Uncharacterized ABC transporter ATP-binding protein YvrO (yvrO) in Bacillus subtilis [O34979]

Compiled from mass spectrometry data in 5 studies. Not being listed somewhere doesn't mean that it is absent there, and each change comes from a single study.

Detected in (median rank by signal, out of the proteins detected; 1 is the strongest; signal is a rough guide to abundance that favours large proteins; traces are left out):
cultured cells	no. 990 of 1700 (4 studies, 910 to 1100)
pellicle biofilm	no. 1300 of 2500 (1 study)

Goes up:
pellicle biofilm of Bacillus subtilis NCIB 3610; 20 h vs 8 h of biofilm growth: 1.9x (n=3)
pellicle biofilm of Bacillus subtilis NCIB 3610; 32 h vs 8 h of biofilm growth: 2x (n=3)